## Proteome of a Prevotella ruminicola and Megasphaera elsdenii co-culture grown on fructose (cell pellets) (rows 1–282 of 1412)

Two rumen bacteria were grown together anaerobically in YCFA medium with fructose as the added carbon source, and proteins were extracted from the harvested cells. Prevotella ruminicola is a polysaccharide-degrading Bacteroidota member. Megasphaera elsdenii ferments lactate and sugars to short-chain fatty acids such as butyrate. Proteins from both species were identified against a combined database, so each protein's share reflects both its expression and how much of that species is in the culture.

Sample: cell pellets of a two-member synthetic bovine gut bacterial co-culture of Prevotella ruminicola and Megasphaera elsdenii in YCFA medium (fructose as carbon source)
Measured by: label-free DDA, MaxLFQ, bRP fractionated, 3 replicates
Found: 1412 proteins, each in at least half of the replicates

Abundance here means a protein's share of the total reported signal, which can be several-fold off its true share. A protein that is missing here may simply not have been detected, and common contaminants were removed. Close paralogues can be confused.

| gene or accession | protein | matched species | amount (%) | found in |
| --- | --- | --- | --- | --- |
| AVO74018.1 | 4-hydroxybutyryl-CoA dehydratase | Megasphaera elsdenii | 2.5 | 3/3 |
| AVO74968.1 | acyl-CoA dehydrogenase, short-chain specific | Megasphaera elsdenii | 1.9 | 3/3 |
| AVO74418.1 | elongation factor Tu | Megasphaera elsdenii | 1.5 | 3/3 |
| etfB | Electron transfer flavoprotein subunit beta | Megasphaera elsdenii | 1.4 | 3/3 |
| AVO74656.1 | acetyl-CoA C-acetyltransferase | Megasphaera elsdenii | 1.3 | 3/3 |
| AVO74657.1 | acetyl-CoA C-acetyltransferase | Megasphaera elsdenii | 1.1 | 3/3 |
| WP_013064050.1 | HU family DNA-binding protein |  | 1.1 | 3/3 |
| AVO73690.1 | co-chaperone GroES | Megasphaera elsdenii | 1.1 | 3/3 |
| AVO75048.1 | pyruvate:ferredoxin (flavodoxin) oxidoreductase | Megasphaera elsdenii | 1.1 | 3/3 |
| AVO75295.1 | HU family DNA-binding protein | Megasphaera elsdenii | 1 | 3/3 |
| AVO75238.1 | 30S ribosomal protein S20 | Megasphaera elsdenii | 1 | 3/3 |
| AVO74672.1 | 30S ribosomal protein S16 | Megasphaera elsdenii | 0.9 | 3/3 |
| AVO75011.1 | outer membrane insertion signal | Megasphaera elsdenii | 0.86 | 3/3 |
| AVO73689.1 | chaperonin GroEL | Megasphaera elsdenii | 0.86 | 3/3 |
| AVO74322.1 | phosphate acetyltransferase | Megasphaera elsdenii | 0.84 | 3/3 |
| AVO74075.1 | 50S ribosomal protein L10 | Megasphaera elsdenii | 0.84 | 3/3 |
| AVO74244.1 | glutaredoxin | Megasphaera elsdenii | 0.82 | 3/3 |
| AVO73524.1 | 3-hydroxybutyryl-CoA dehydrogenase | Megasphaera elsdenii | 0.81 | 3/3 |
| AVO74421.1 | 30S ribosomal protein S10 | Megasphaera elsdenii | 0.8 | 3/3 |
| AVO74197.1 | hypothetical protein C6362_04165 | Megasphaera elsdenii | 0.77 | 3/3 |
| WP_014016799.1 | class II fructose-1,6-bisphosphate aldolase |  | 0.72 | 3/3 |
| AVO74508.1 | type I glyceraldehyde-3-phosphate dehydrogenase | Megasphaera elsdenii | 0.66 | 3/3 |
| AVO75285.1 | ribosome recycling factor | Megasphaera elsdenii | 0.65 | 3/3 |
| AVO74448.1 | 30S ribosomal protein S13 | Megasphaera elsdenii | 0.65 | 3/3 |
| WP_014015309.1 | acetyl-CoA hydrolase/transferase family protein | Megasphaera elsdenii | 0.63 | 3/3 |
| AVO74441.1 | 50S ribosomal protein L15 | Megasphaera elsdenii | 0.6 | 3/3 |
| AVO73719.1 | 50S ribosomal protein L28 | Megasphaera elsdenii | 0.58 | 3/3 |
| AVO74047.1 | hypothetical protein C6362_03280 | Megasphaera elsdenii | 0.57 | 3/3 |
| AVO74533.1 | 4Fe-4S dicluster domain-containing protein | Megasphaera elsdenii | 0.56 | 3/3 |
| AVO74408.1 | NADP-specific glutamate dehydrogenase | Megasphaera elsdenii | 0.55 | 3/3 |
| AVO73523.1 | crotonase | Megasphaera elsdenii | 0.54 | 3/3 |
| AVO74076.1 | 50S ribosomal protein L1 | Megasphaera elsdenii | 0.53 | 3/3 |
| WP_013063408.1 | lipoprotein | Prevotella ruminicola | 0.52 | 3/3 |
| AVO73519.1 | molecular chaperone DnaK | Megasphaera elsdenii | 0.51 | 3/3 |
| AVO74905.1 | 50S ribosomal protein L31 | Megasphaera elsdenii | 0.5 | 3/3 |
| AVO73965.1 | 3-deoxy-7-phosphoheptulonate synthase | Megasphaera elsdenii | 0.5 | 3/3 |
| AVO74620.1 | pyruvate:ferredoxin (flavodoxin) oxidoreductase | Megasphaera elsdenii | 0.47 | 3/3 |
| AVO74430.1 | 50S ribosomal protein L29 | Megasphaera elsdenii | 0.45 | 3/3 |
| AVO75468.1 | DUF541 domain-containing protein | Megasphaera elsdenii | 0.44 | 3/3 |
| AVO74433.1 | 50S ribosomal protein L24 | Megasphaera elsdenii | 0.44 | 3/3 |
| AVO73558.1 | PLP-dependent aminotransferase family protein | Megasphaera elsdenii | 0.44 | 3/3 |
| AVO74847.1 | 50S ribosomal protein L32 | Megasphaera elsdenii | 0.42 | 3/3 |
| AVO74439.1 | 30S ribosomal protein S5 | Megasphaera elsdenii | 0.41 | 3/3 |
| AVO75334.1 | 6,7-dimethyl-8-ribityllumazine synthase | Megasphaera elsdenii | 0.41 | 3/3 |
| AVO73846.1 | FprA family A-type flavoprotein | Megasphaera elsdenii | 0.39 | 3/3 |
| AVO74512.1 | triose-phosphate isomerase | Megasphaera elsdenii | 0.39 | 3/3 |
| AVO74962.1 | SufS family cysteine desulfurase | Megasphaera elsdenii | 0.39 | 3/3 |
| AVO74074.1 | 50S ribosomal protein L7/L12 | Megasphaera elsdenii | 0.38 | 3/3 |
| AVO74180.1 | HPr family phosphocarrier protein | Megasphaera elsdenii | 0.37 | 3/3 |
| AVO74440.1 | 50S ribosomal protein L30 | Megasphaera elsdenii | 0.36 | 3/3 |
| WP_013063709.1 | phosphopyruvate hydratase | Prevotella ruminicola | 0.35 | 3/3 |
| WP_013065209.1 | 50S ribosomal protein L29 |  | 0.35 | 3/3 |
| AVO74836.1 | S-layer homology domain-containing protein | Megasphaera elsdenii | 0.34 | 3/3 |
| WP_013063865.1 | type I glyceraldehyde-3-phosphate dehydrogenase |  | 0.34 | 3/3 |
| AVO74077.1 | 50S ribosomal protein L11 | Megasphaera elsdenii | 0.34 | 3/3 |
| AVO74033.1 | regulator | Megasphaera elsdenii | 0.34 | 3/3 |
| AVO74417.1 | elongation factor G | Megasphaera elsdenii | 0.34 | 3/3 |
| AVO73554.1 | cold shock domain-containing protein | Megasphaera elsdenii | 0.34 | 3/3 |
| AVO75227.1 | flavodoxin family protein | Megasphaera elsdenii | 0.33 | 3/3 |
| WP_013064757.1 | 3-phosphoserine/phosphohydroxythreonine transaminase |  | 0.33 | 3/3 |
| AVO73492.1 | 50S ribosomal protein L27 | Megasphaera elsdenii | 0.32 | 3/3 |
| AVO73867.1 | basic amino acid ABC transporter substrate-binding protein | Megasphaera elsdenii | 0.32 | 3/3 |
| WP_013064744.1 | 50S ribosomal protein L15 |  | 0.32 | 3/3 |
| AVO73494.1 | 50S ribosomal protein L21 | Megasphaera elsdenii | 0.32 | 3/3 |
| WP_013064390.1 | hypothetical protein | Prevotella ruminicola | 0.31 | 3/3 |
| AVO74805.1 | trigger factor | Megasphaera elsdenii | 0.3 | 3/3 |
| AVO73943.1 | pyruvate:ferredoxin (flavodoxin) oxidoreductase | Megasphaera elsdenii | 0.3 | 3/3 |
| AVO74754.1 | thioesterase | Megasphaera elsdenii | 0.28 | 3/3 |
| AVO74910.1 | ribose 5-phosphate isomerase B | Megasphaera elsdenii | 0.28 | 3/3 |
| AVO74635.1 | elongation factor P | Megasphaera elsdenii | 0.28 | 3/3 |
| AVO73960.1 | shikimate dehydrogenase | Megasphaera elsdenii | 0.28 | 3/3 |
| WP_013065496.1 | triose-phosphate isomerase |  | 0.28 | 3/3 |
| AVO75044.1 | acetate kinase | Megasphaera elsdenii | 0.28 | 3/3 |
| WP_006950479.1 | DUF4295 domain-containing protein |  | 0.28 | 3/3 |
| AVO74080.1 | 50S ribosomal protein L33 | Megasphaera elsdenii | 0.28 | 3/3 |
| WP_013063889.1 | rubrerythrin family protein |  | 0.27 | 3/3 |
| WP_013065322.1 | nitrogen-fixing protein NifU |  | 0.27 | 3/3 |
| WP_013065104.1 | class II fructose-1,6-bisphosphate aldolase | Prevotella ruminicola | 0.27 | 3/3 |
| AVO73717.1 | IMP dehydrogenase | Megasphaera elsdenii | 0.27 | 3/3 |
| AVO74306.1 | ferredoxin family protein | Megasphaera elsdenii | 0.26 | 3/3 |
| WP_013063031.1 | elongation factor Tu |  | 0.26 | 3/3 |
| AVO73684.1 | CBS domain-containing protein | Megasphaera elsdenii | 0.26 | 3/3 |
| AVO74295.1 | FAD/NAD(P)-binding oxidoreductase | Megasphaera elsdenii | 0.25 | 3/3 |
| WP_013065488.1 | acyl carrier protein |  | 0.25 | 3/3 |
| AVO74201.1 | adenylosuccinate synthase | Megasphaera elsdenii | 0.25 | 3/3 |
| AVO73736.1 | LL-diaminopimelate aminotransferase | Megasphaera elsdenii | 0.25 | 3/3 |
| AVO75283.1 | translation elongation factor Ts | Megasphaera elsdenii | 0.25 | 3/3 |
| WP_013064777.1 | molecular chaperone DnaK | Prevotella ruminicola | 0.24 | 3/3 |
| AVO73520.1 | nucleotide exchange factor GrpE | Megasphaera elsdenii | 0.24 | 3/3 |
| AVO74300.1 | lactate utilization protein C | Megasphaera elsdenii | 0.24 | 3/3 |
| AVO74243.1 | dinitrogenase iron-molybdenum cofactor biosynthesis protein | Megasphaera elsdenii | 0.24 | 3/3 |
| AVO74436.1 | 30S ribosomal protein S8 | Megasphaera elsdenii | 0.23 | 3/3 |
| AVO74884.1 | FAD-binding oxidoreductase | Megasphaera elsdenii | 0.23 | 3/3 |
| AVO73685.1 | RidA family protein | Megasphaera elsdenii | 0.22 | 3/3 |
| AVO75177.1 | 30S ribosomal protein S21 | Megasphaera elsdenii | 0.22 | 3/3 |
| AVO74049.1 | hypothetical protein C6362_03290 | Megasphaera elsdenii | 0.22 | 3/3 |
| AVO74438.1 | 50S ribosomal protein L18 | Megasphaera elsdenii | 0.21 | 3/3 |
| AVO74149.1 | hypothetical protein C6362_03915 | Megasphaera elsdenii | 0.21 | 3/3 |
| WP_013064936.1 | co-chaperone GroES |  | 0.21 | 3/3 |
| AVO75064.1 | polyribonucleotide nucleotidyltransferase | Megasphaera elsdenii | 0.21 | 3/3 |
| AVO75331.1 | ribulose-phosphate 3-epimerase | Megasphaera elsdenii | 0.21 | 3/3 |
| AVO74566.1 | transketolase | Megasphaera elsdenii | 0.21 | 3/3 |
| AVO73761.1 | beta-ketoacyl-[acyl-carrier-protein] synthase II | Megasphaera elsdenii | 0.2 | 3/3 |
| AVO74959.1 | Fe-S cluster assembly ATPase SufC | Megasphaera elsdenii | 0.2 | 3/3 |
| AVO74582.1 | bifunctional 4-hydroxy-3-methylbut-2-enyl diphosphate reductase/30S ribosomal protein S1 | Megasphaera elsdenii | 0.2 | 3/3 |
| WP_013065111.1 | hypothetical protein | Prevotella ruminicola | 0.2 | 3/3 |
| AVO73850.1 | universal stress protein | Megasphaera elsdenii | 0.2 | 3/3 |
| WP_080517169.1 | Do family serine endopeptidase | Prevotella ruminicola | 0.2 | 3/3 |
| WP_013065434.1 | chaperonin GroEL |  | 0.2 | 3/3 |
| AVO74125.1 | desulfoferrodoxin | Megasphaera elsdenii | 0.19 | 3/3 |
| WP_013064028.1 | electron transfer flavoprotein subunit beta/FixA family protein |  | 0.19 | 3/3 |
| WP_013064454.1 | OmpA family protein | Prevotella ruminicola | 0.19 | 3/3 |
| WP_013063861.1 | 30S ribosomal protein S16 |  | 0.19 | 3/3 |
| AVO74761.1 | hypothetical protein C6362_07375 | Megasphaera elsdenii | 0.19 | 3/3 |
| AVO73865.1 | basic amino acid ABC transporter substrate-binding protein | Megasphaera elsdenii | 0.19 | 3/3 |
| WP_013065477.1 | fucose isomerase | Prevotella ruminicola | 0.18 | 3/3 |
| AVO74437.1 | 50S ribosomal protein L6 | Megasphaera elsdenii | 0.18 | 3/3 |
| AVO74509.1 | 2,3-bisphosphoglycerate-independent phosphoglycerate mutase | Megasphaera elsdenii | 0.18 | 3/3 |
| AVO73842.1 | electron transport complex subunit RsxC | Megasphaera elsdenii | 0.18 | 3/3 |
| AVO74086.1 | phosphopyruvate hydratase | Megasphaera elsdenii | 0.18 | 3/3 |
| AVO75202.1 | manganese-dependent inorganic pyrophosphatase | Megasphaera elsdenii | 0.17 | 3/3 |
| WP_013065551.1 | pyridoxal 5'-phosphate synthase lyase subunit PdxS | Prevotella ruminicola | 0.17 | 3/3 |
| AVO75178.1 | GatB/YqeY domain-containing protein | Megasphaera elsdenii | 0.17 | 3/3 |
| WP_013064281.1 | ribose 5-phosphate isomerase B |  | 0.17 | 3/3 |
| AVO73765.1 | [acyl-carrier-protein] S-malonyltransferase | Megasphaera elsdenii | 0.17 | 3/3 |
| AVO74232.1 | 30S ribosomal protein S6 | Megasphaera elsdenii | 0.17 | 3/3 |
| AVO74424.1 | 50S ribosomal protein L23 | Megasphaera elsdenii | 0.17 | 3/3 |
| AVO74792.1 | cell division protein FtsZ | Megasphaera elsdenii | 0.17 | 3/3 |
| AVO74423.1 | 50S ribosomal protein L4 | Megasphaera elsdenii | 0.17 | 3/3 |
| WP_013063602.1 | phosphate acetyltransferase | Prevotella ruminicola | 0.17 | 3/3 |
| WP_013063010.1 | trigger factor |  | 0.16 | 3/3 |
| AVO74960.1 | Fe-S cluster assembly protein SufB | Megasphaera elsdenii | 0.16 | 3/3 |
| AVO74961.1 | SufD family Fe-S cluster assembly protein | Megasphaera elsdenii | 0.16 | 3/3 |
| AVO74977.1 | YhcH/YjgK/YiaL family protein | Megasphaera elsdenii | 0.16 | 3/3 |
| AVO74088.1 | 4-hydroxybutyrate CoA-transferase | Megasphaera elsdenii | 0.16 | 3/3 |
| AVO74511.1 | phosphoglycerate kinase | Megasphaera elsdenii | 0.16 | 3/3 |
| AVO74422.1 | 50S ribosomal protein L3 | Megasphaera elsdenii | 0.16 | 3/3 |
| WP_013063208.1 | 50S ribosomal protein L30 |  | 0.16 | 3/3 |
| WP_013064312.1 | 3-methyl-2-oxobutanoate dehydrogenase subunit VorB | Prevotella ruminicola | 0.16 | 3/3 |
| WP_013065620.1 | OmpA family protein | Prevotella ruminicola | 0.15 | 3/3 |
| WP_013063372.1 | NADP-specific glutamate dehydrogenase |  | 0.15 | 3/3 |
| AVO74537.1 | dihydroxyacetone kinase subunit DhaK | Megasphaera elsdenii | 0.15 | 3/3 |
| WP_013065585.1 | molecular chaperone DnaK |  | 0.15 | 3/3 |
| AVO74010.1 | flavodoxin | Megasphaera elsdenii | 0.15 | 3/3 |
| AVO75184.1 | PFL family protein | Megasphaera elsdenii | 0.15 | 3/3 |
| AVO74384.1 | 50S ribosomal protein L9 | Megasphaera elsdenii | 0.15 | 3/3 |
| WP_013065643.1 | YebC/PmpR family DNA-binding transcriptional regulator |  | 0.15 | 3/3 |
| WP_013063016.1 | 50S ribosomal protein L4 | Prevotella ruminicola | 0.15 | 3/3 |
| WP_013065318.1 | thioredoxin | Prevotella ruminicola | 0.14 | 3/3 |
| AVO75013.1 | ribosome-associated translation inhibitor RaiA | Megasphaera elsdenii | 0.14 | 3/3 |
| AVO74489.1 | dihydroorotase | Megasphaera elsdenii | 0.14 | 3/3 |
| WP_013064482.1 | elongation factor Ts |  | 0.14 | 3/3 |
| WP_013065231.1 | phosphoenolpyruvate carboxykinase (ATP) |  | 0.14 | 3/3 |
| AVO75038.1 | hypothetical protein C6362_08905 | Megasphaera elsdenii | 0.14 | 3/3 |
| WP_013064241.1 | 50S ribosomal protein L27 |  | 0.14 | 3/3 |
| AVO74902.1 | anaerobic ribonucleoside-triphosphate reductase activating protein | Megasphaera elsdenii | 0.14 | 3/3 |
| AVO73486.1 | hypothetical protein C6362_00120 | Megasphaera elsdenii | 0.14 | 3/3 |
| AVO74625.1 | 30S ribosomal protein S4 | Megasphaera elsdenii | 0.14 | 3/3 |
| AVO73923.1 | rubrerythrin family protein | Megasphaera elsdenii | 0.13 | 3/3 |
| AVO74195.1 | copper-translocating P-type ATPase | Megasphaera elsdenii | 0.13 | 3/3 |
| WP_013065652.1 | 50S ribosomal protein L24 |  | 0.13 | 3/3 |
| WP_014017159.1 | aminotransferase class I/II-fold pyridoxal phosphate-dependent enzyme | Megasphaera elsdenii | 0.13 | 3/3 |
| AVO74305.1 | FAD-dependent oxidoreductase | Megasphaera elsdenii | 0.13 | 3/3 |
| AVO74101.1 | butyryl-CoA:acetate CoA-transferase | Megasphaera elsdenii | 0.13 | 3/3 |
| AVO74297.1 | DUF1667 domain-containing protein | Megasphaera elsdenii | 0.13 | 3/3 |
| AVO74648.1 | 4-hydroxy-tetrahydrodipicolinate reductase | Megasphaera elsdenii | 0.13 | 3/3 |
| AVO73735.1 | flavodoxin | Megasphaera elsdenii | 0.13 | 3/3 |
| WP_013064062.1 | type B 50S ribosomal protein L31 |  | 0.13 | 3/3 |
| AVO74290.1 | hydroxylamine reductase | Megasphaera elsdenii | 0.13 | 3/3 |
| AVO74046.1 | GGGtGRT protein | Megasphaera elsdenii | 0.13 | 3/3 |
| WP_014015651.1 | TIGR03905 family TSCPD domain-containing protein | Megasphaera elsdenii | 0.13 | 3/3 |
| AVO73840.1 | RnfABCDGE type electron transport complex subunit G | Megasphaera elsdenii | 0.13 | 3/3 |
| AVO74248.1 | branched-chain amino acid aminotransferase | Megasphaera elsdenii | 0.12 | 3/3 |
| AVO73590.1 | cysteine--tRNA ligase | Megasphaera elsdenii | 0.12 | 3/3 |
| AVO75282.1 | 30S ribosomal protein S2 | Megasphaera elsdenii | 0.12 | 3/3 |
| AVO73687.1 | threonine ammonia-lyase | Megasphaera elsdenii | 0.12 | 3/3 |
| AVO74036.1 | ATP-binding protein | Megasphaera elsdenii | 0.12 | 3/3 |
| AVO74144.1 | flagellar motor protein MotB | Megasphaera elsdenii | 0.12 | 3/3 |
| AVO74425.1 | 50S ribosomal protein L2 | Megasphaera elsdenii | 0.12 | 3/3 |
| AVO73763.1 | acyl carrier protein | Megasphaera elsdenii | 0.12 | 3/3 |
| AVO73876.1 | cell division protein SepF | Megasphaera elsdenii | 0.12 | 3/3 |
| AVO74450.1 | DNA-directed RNA polymerase subunit alpha | Megasphaera elsdenii | 0.12 | 3/3 |
| AVO73514.1 | histidine triad nucleotide-binding protein | Megasphaera elsdenii | 0.12 | 3/3 |
| AVO74416.1 | 30S ribosomal protein S7 | Megasphaera elsdenii | 0.12 | 3/3 |
| AVO74167.1 | 50S ribosomal protein L34 | Megasphaera elsdenii | 0.12 | 3/3 |
| AVO74413.1 | DNA-directed RNA polymerase subunit beta' | Megasphaera elsdenii | 0.12 | 3/3 |
| WP_013064694.1 | DUF5606 domain-containg protein |  | 0.12 | 3/3 |
| AVO73822.1 | transcription elongation factor GreA | Megasphaera elsdenii | 0.11 | 3/3 |
| WP_013064567.1 | glycine cleavage system protein GcvH |  | 0.11 | 3/3 |
| WP_013064630.1 | diphosphate--fructose-6-phosphate 1-phosphotransferase | Prevotella ruminicola | 0.11 | 3/3 |
| AVO75065.1 | deoxyuridine 5'-triphosphate nucleotidohydrolase | Megasphaera elsdenii | 0.11 | 3/3 |
| WP_013063840.1 | dUTP diphosphatase |  | 0.11 | 3/3 |
| AVO74449.1 | 30S ribosomal protein S11 | Megasphaera elsdenii | 0.11 | 3/3 |
| AVO74426.1 | 30S ribosomal protein S19 | Megasphaera elsdenii | 0.11 | 3/3 |
| AVO73769.1 | hypothetical protein C6362_01725 | Megasphaera elsdenii | 0.11 | 3/3 |
| AVO74678.1 | YebC/PmpR family DNA-binding transcriptional regulator | Megasphaera elsdenii | 0.11 | 3/3 |
| AVO74387.1 | elongation factor Tu | Megasphaera elsdenii | 0.11 | 3/3 |
| AVO74446.1 | translation initiation factor IF-1 | Megasphaera elsdenii | 0.11 | 3/3 |
| AVO74434.1 | 50S ribosomal protein L5 | Megasphaera elsdenii | 0.11 | 3/3 |
| WP_013064198.1 | polyribonucleotide nucleotidyltransferase | Prevotella ruminicola | 0.11 | 3/3 |
| WP_013064963.1 | 50S ribosomal protein L11 |  | 0.11 | 3/3 |
| AVO75265.1 | FAA hydrolase family protein | Megasphaera elsdenii | 0.11 | 3/3 |
| AVO74340.1 | thioredoxin | Megasphaera elsdenii | 0.11 | 3/3 |
| AVO74301.1 | (Fe-S)-binding protein | Megasphaera elsdenii | 0.1 | 3/3 |
| AVO74234.1 | 30S ribosomal protein S18 | Megasphaera elsdenii | 0.1 | 3/3 |
| WP_013064705.1 | hypothetical protein | Prevotella ruminicola | 0.1 | 3/3 |
| AVO75102.1 | electron transfer flavoprotein beta subunit/FixA family protein | Megasphaera elsdenii | 0.1 | 3/3 |
| AVO75196.1 | F0F1 ATP synthase subunit epsilon | Megasphaera elsdenii | 0.1 | 2/3 |
| AVO75253.1 | formate--tetrahydrofolate ligase | Megasphaera elsdenii | 0.1 | 3/3 |
| WP_013063888.1 | tetratricopeptide repeat protein | Prevotella ruminicola | 0.099 | 3/3 |
| AVO74986.1 | rRNA maturation RNase YbeY | Megasphaera elsdenii | 0.099 | 2/3 |
| WP_013065082.1 | DUF3127 domain-containing protein | Prevotella ruminicola | 0.099 | 3/3 |
| WP_028906567.1 | transcription termination/antitermination protein NusA |  | 0.099 | 3/3 |
| AVO74451.1 | 50S ribosomal protein L17 | Megasphaera elsdenii | 0.098 | 3/3 |
| WP_049769087.1 | hypothetical protein | Prevotella ruminicola | 0.098 | 3/3 |
| AVO75292.1 | proline--tRNA ligase | Megasphaera elsdenii | 0.098 | 3/3 |
| AVO74917.1 | 30S ribosomal protein S9 | Megasphaera elsdenii | 0.097 | 3/3 |
| WP_013063070.1 | hypothetical protein |  | 0.097 | 3/3 |
| AVO73908.1 | tRNA (guanosine(46)-N7)-methyltransferase TrmB | Megasphaera elsdenii | 0.097 | 3/3 |
| AVO74181.1 | phosphoenolpyruvate--protein phosphotransferase | Megasphaera elsdenii | 0.097 | 3/3 |
| AVO74661.1 | 50S ribosomal protein L35 | Megasphaera elsdenii | 0.096 | 3/3 |
| AVO75324.1 | peptide deformylase | Megasphaera elsdenii | 0.095 | 3/3 |
| AVO75348.1 | adenosylhomocysteinase | Megasphaera elsdenii | 0.095 | 3/3 |
| WP_014016681.1 | amidohydrolase | Megasphaera elsdenii | 0.095 | 3/3 |
| AVO74127.1 | crotonase | Megasphaera elsdenii | 0.095 | 3/3 |
| WP_013065456.1 | 3-phosphoglycerate dehydrogenase |  | 0.094 | 3/3 |
| AVO73821.1 | lysine--tRNA ligase | Megasphaera elsdenii | 0.094 | 3/3 |
| CS5B02G162800.1 |  |  | 0.094 | 3/3 |
| AVO75436.1 | phosphoribosylamine--glycine ligase | Megasphaera elsdenii | 0.094 | 3/3 |
| WP_013065299.1 | OmpH family outer membrane protein |  | 0.094 | 3/3 |
| AVO75186.1 | UDP-N-acetylglucosamine 2-epimerase (non-hydrolyzing) | Megasphaera elsdenii | 0.092 | 3/3 |
| AVO74431.1 | 30S ribosomal protein S17 | Megasphaera elsdenii | 0.092 | 3/3 |
| WP_013065372.1 | pyruvate:ferredoxin (flavodoxin) oxidoreductase |  | 0.092 | 3/3 |
| CCC73906.1 | putative uncharacterized protein | Megasphaera elsdenii | 0.09 | 3/3 |
| AVO75593.1 | glycerol kinase | Megasphaera elsdenii | 0.09 | 3/3 |
| AVO75322.1 | methionine adenosyltransferase | Megasphaera elsdenii | 0.089 | 3/3 |
| WP_013065079.1 | glucosamine-6-phosphate deaminase |  | 0.089 | 3/3 |
| WP_014015631.1 | iron-containing alcohol dehydrogenase family protein | Megasphaera elsdenii | 0.088 | 3/3 |
| AVO74907.1 | peptide chain release factor 1 | Megasphaera elsdenii | 0.088 | 3/3 |
| AVO73961.1 | chorismate synthase | Megasphaera elsdenii | 0.087 | 3/3 |
| AVO75000.1 | aspartate kinase | Megasphaera elsdenii | 0.087 | 3/3 |
| AVO75195.1 | F0F1 ATP synthase subunit beta | Megasphaera elsdenii | 0.086 | 3/3 |
| WP_013065241.1 | tetratricopeptide repeat protein |  | 0.086 | 3/3 |
| CS3B02G186100.1 |  |  | 0.085 | 3/3 |
| WP_013064049.1 | phosphoribosylaminoimidazolecarboxamide formyltransferase |  | 0.085 | 3/3 |
| WP_013064299.1 | galactokinase |  | 0.085 | 3/3 |
| AVO74291.1 | peptidylprolyl isomerase | Megasphaera elsdenii | 0.085 | 3/3 |
| AVO73778.1 | 3-deoxy-8-phosphooctulonate synthase | Megasphaera elsdenii | 0.084 | 3/3 |
| WP_013065107.1 | serine hydroxymethyltransferase |  | 0.084 | 3/3 |
| AVO75024.1 | ribosome assembly RNA-binding protein YhbY | Megasphaera elsdenii | 0.084 | 3/3 |
| AVO74435.1 | 30S ribosomal protein S14 | Megasphaera elsdenii | 0.083 | 3/3 |
| AVO73819.1 | BREX-3 system P-loop-containing protein BrxF | Megasphaera elsdenii | 0.083 | 3/3 |
| AVO73591.1 | glutamate--tRNA ligase | Megasphaera elsdenii | 0.082 | 3/3 |
| AVO73877.1 | YggS family pyridoxal phosphate-dependent enzyme | Megasphaera elsdenii | 0.082 | 3/3 |
| AVO74691.1 | acetyl-CoA carboxylase biotin carboxyl carrier protein subunit | Megasphaera elsdenii | 0.082 | 3/3 |
| AVO74866.1 | tRNA preQ1(34) S-adenosylmethionine ribosyltransferase-isomerase QueA | Megasphaera elsdenii | 0.082 | 3/3 |
| AVO74251.1 | hypothetical protein C6362_04445 | Megasphaera elsdenii | 0.082 | 3/3 |
| AVO75284.1 | UMP kinase | Megasphaera elsdenii | 0.081 | 3/3 |
| AVO74623.1 | N-acetyltransferase | Megasphaera elsdenii | 0.081 | 3/3 |
| AVO74415.1 | 30S ribosomal protein S12 | Megasphaera elsdenii | 0.081 | 3/3 |
| AVO74296.1 | NAD(P)/FAD-dependent oxidoreductase | Megasphaera elsdenii | 0.081 | 3/3 |
| WP_013065726.1 | 50S ribosomal protein L25/general stress protein Ctc | Prevotella ruminicola | 0.081 | 3/3 |
| AVO73564.1 | translation initiation factor IF-2 | Megasphaera elsdenii | 0.081 | 3/3 |
| AVO74007.1 | lactate utilization protein | Megasphaera elsdenii | 0.08 | 3/3 |
| AVO74089.1 | elongation factor G | Megasphaera elsdenii | 0.08 | 3/3 |
| WP_013065274.1 | 30S ribosomal protein S21 |  | 0.08 | 3/3 |
| AVO74432.1 | 50S ribosomal protein L14 | Megasphaera elsdenii | 0.08 | 3/3 |
| WP_013064329.1 | 50S ribosomal protein L9 |  | 0.08 | 3/3 |
| WP_013065722.1 | sugar kinase |  | 0.08 | 3/3 |
| AVO75438.1 | phosphoribosylglycinamide formyltransferase | Megasphaera elsdenii | 0.079 | 3/3 |
| AVO75485.1 | glutamine--tRNA ligase/YqeY domain fusion protein | Megasphaera elsdenii | 0.079 | 3/3 |
| WP_013064715.1 | 30S ribosomal protein S10 |  | 0.078 | 3/3 |
| AVO74287.1 | pyruvate kinase | Megasphaera elsdenii | 0.078 | 3/3 |
| AVO73757.1 | acyl-CoA dehydrogenase | Megasphaera elsdenii | 0.078 | 3/3 |
| AVO74554.1 | TolC family protein | Megasphaera elsdenii | 0.078 | 3/3 |
| WP_013064811.1 | methylmalonyl-CoA epimerase |  | 0.078 | 3/3 |
| WP_013064326.1 | succinate dehydrogenase/fumarate reductase iron-sulfur subunit | Prevotella ruminicola | 0.078 | 3/3 |
| AVO75437.1 | IMP cyclohydrolase | Megasphaera elsdenii | 0.078 | 3/3 |
| AVO74289.1 | hypothetical protein C6362_04670 | Megasphaera elsdenii | 0.078 | 3/3 |
| AVO74485.1 | orotate phosphoribosyltransferase | Megasphaera elsdenii | 0.078 | 3/3 |
| WP_013064397.1 | IMP dehydrogenase |  | 0.078 | 3/3 |
| AVO74484.1 | orotidine-5'-phosphate decarboxylase | Megasphaera elsdenii | 0.078 | 3/3 |

Many of the leading proteins belong to butyryl-CoA formation: acetyl-CoA acetyltransferases, 3-hydroxybutyryl-CoA dehydrogenase, crotonase, short-chain acyl-CoA dehydrogenase and electron transfer flavoprotein. 4-Hydroxybutyryl-CoA dehydratase heads the list, which points to an active 4-hydroxybutyrate route in M. elsdenii. Glycolytic enzymes, ribosomal proteins and chaperonins make up most of the remainder.